# Ap2m1 (AP-2 complex subunit mu), Rattus norvegicus

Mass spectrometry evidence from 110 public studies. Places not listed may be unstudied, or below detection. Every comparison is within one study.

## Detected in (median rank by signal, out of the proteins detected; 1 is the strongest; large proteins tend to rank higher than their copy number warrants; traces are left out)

• frontal cortex: no. 130 of 5800 (2 studies, 100 to 150)
• cerebellum molecular layer: no. 130 of 5100 (1 study)
• lateral septum: no. 110 of 3800 (1 study)
• nucleus accumbens: no. 160 of 5900 (2 studies, 100 to 210)
• neocortex: no. 130 of 3300 (1 study)
• medial amygdala: no. 160 of 4500 (1 study)
• cerebellar white matter: no. 180 of 4900 (1 study)
• medial prefrontal cortex: no. 180 of 4500 (1 study)
• brain: no. 150 of 3000 (8 studies, middle half 120 to 160)
• hippocampus: no. 180 of 4000 (11 studies, middle half 150 to 210)
• biotube graft: no. 120 of 1600 (1 study)
• neurointermediate lobe of pituitary: no. 270 of 7400 (2 studies, 200 to 350)
• oligodendrocyte precursor cells: no. 220 of 3400 (1 study)
• Sertoli cells: no. 330 of 4400 (1 study)
• glomerulus: no. 460 of 6200 (1 study)
• cortical neurons: no. 340 of 3300 (2 studies, 210 to 460)
• INS-1E cells: no. 480 of 6300 (2 studies, 390 to 570)
• cerebral cortex: no. 450 of 3900 (1 study)
• spinal dorsal horn: no. 300 of 1700 (1 study)
• kidney tubules: no. 570 of 5900 (1 study)
• spinal cord: no. 590 of 5500 (4 studies, 200 to 1700)
• spermatocytes: no. 520 of 4300 (1 study)
• bone marrow mesenchymal stromal cells: no. 680 of 7300 (1 study)
• cultured neuronal cells: no. 660 of 6300 (1 study)
• visual cortex: no. 370 of 1900 (1 study)
• kidney: no. 540 of 4000 (6 studies, 490 to 900)
• spermatids: no. 560 of 4200 (1 study)
• INS-1 832/13 cells: no. 520 of 3200 (1 study)
• trigeminal ganglion: no. 660 of 4800 (1 study)
• retina: no. 260 of 690 (1 study)
• primitive heart tube: no. 860 of 7100 (1 study)
• heart primordium: no. 870 of 7200 (1 study)
• right atrium: no. 780 of 5700 (1 study)
• spleen: no. 540 of 2600 (1 study)
• NR8383 cells: no. 640 of 3700 (2 studies, 620 to 660)
• thymus: no. 660 of 3800 (1 study)
• left atrium: no. 810 of 5600 (1 study)
• C6 cells: no. 400 of 1300 (1 study)
• lung: no. 780 of 5100 (3 studies, 410 to 820)
• ovary: no. 570 of 2400 (1 study)
• cardiomyocyte-neuron co-culture: no. 580 of 2500 (1 study)
• atrial cardiomyocytes: no. 800 of 4400 (1 study)
• PC12 cells: no. 770 of 3600 (3 studies, 640 to 990)
• testis: no. 720 of 3000 (4 studies, 670 to 1200)
• right ventricle: no. 990 of 5300 (1 study)
• R28 cells: no. 890 of 4200 (1 study)
• INS-1 cells: no. 980 of 5000 (1 study)
• blood: no. 540 of 1400 (1 study)
• astrocytes: no. 700 of 2200 (2 studies, 540 to 860)
• left ventricle: no. 1100 of 5400 (1 study)
• RCS cells: no. 960 of 3400 (1 study)
• heart: no. 1100 of 4200 (9 studies, middle half 900 to 1200)
• liver: no. 960 of 3300 (12 studies, middle half 730 to 1000)
• NR8383 macrophages: no. 610 of 1300 (1 study)
• prostate: no. 1100 of 3900 (1 study)
• cardiomyocytes: no. 1100 of 3500 (4 studies, 660 to 1800)
• submandibular gland: no. 1300 of 4700 (1 study)
• urine: no. 850 of 1900 (1 study)
• cardiac fibroblasts: no. 1100 of 2800 (1 study)
• heart ventricle: no. 1000 of 2100 (1 study)
• heart left ventricle: no. 1300 of 3300 (4 studies, 1200 to 1800)
• skeletal muscle: no. 1200 of 2600 (2 studies, 830 to 1500)
• colon: no. 1000 of 1800 (1 study)
• muscle: no. 920 of 1400 (1 study)
• primary hepatocytes: no. 1200 of 2200 (1 study)

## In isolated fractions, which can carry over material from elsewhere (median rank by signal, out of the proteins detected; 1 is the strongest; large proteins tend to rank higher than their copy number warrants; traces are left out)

• brain, synaptic vesicles: no. 22 of 2300 (2 studies, 18 to 27)
• cultured neurons, membranes: no. 70 of 2300 (1 study)
• INS-1E cells, nucleus: no. 140 of 9300 (1 study)
• frontal cortex, synaptosomes: no. 150 of 6700 (1 study)
• hippocampus, synaptoneurosomes: no. 150 of 3800 (1 study)
• striatum, membranes: no. 170 of 2400 (1 study)
• hippocampus, synaptosomes: no. 160 of 2100 (1 study)
• INS-1E cells, membranes: no. 420 of 9300 (1 study)
• prefrontal cortex, non-synaptic mitochondria: no. 140 of 960 (1 study)
• prefrontal cortex, synaptosomes: no. 200 of 1800 (1 study)
• INS-1E cells, cytoplasm: no. 440 of 6800 (1 study)
• spermatids, manchette: no. 240 of 1700 (1 study)
• forebrain, nucleus: no. 200 of 850 (1 study)
• cultured neuronal cells, culture medium: no. 410 of 2900 (1 study)
• prefrontal cortex, synaptosol: no. 240 of 850 (1 study)
• prefrontal cortex, cytosol: no. 330 of 1200 (2 studies)
• right ventricle, mitochondria: no. 490 of 2500 (1 study)
• liver, microsomes: no. 740 of 5400 (1 study)
• L6 myoblasts, membranes: no. 890 of 6200 (1 study)

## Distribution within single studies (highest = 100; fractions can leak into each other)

• brain 100, kidney 24, lung 22, liver 15, down to heart 7
• kidney 100, lung 88, testis 56, skeletal muscle 36
• brain 100, kidney 39, liver 28, testis 25
• fractions of INS-1E cells: nucleus 100, cytoplasm 25, whole 22, membranes 21

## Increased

• cryoapplication spinal cord injury site vs intact (15 h), in spinal cord of adult Sprague-Dawley rats: 1.6x (n=2)

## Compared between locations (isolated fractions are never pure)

• synaptic vesicle fraction vs synaptosome fraction, in Rattus norvegicus brain: 15x higher (n=3)
• brain vs liver, in Rattus norvegicus: 3.6x higher (n=3)
• nucleus vs total lysate, in Rattus norvegicus INS-1E cells: 4.4x higher (n=3)
• liver vs brain, in Rattus norvegicus: 6.9x lower (n=8, technical repeats)
• skeletal muscle vs liver, both fresh frozen, in Rattus norvegicus: 2.1x lower (n=4)
• leg muscle vs kidney, in Rattus norvegicus: 2.5x lower (n=4)
• testis vs kidney, in Rattus norvegicus: 1.7x lower (n=4)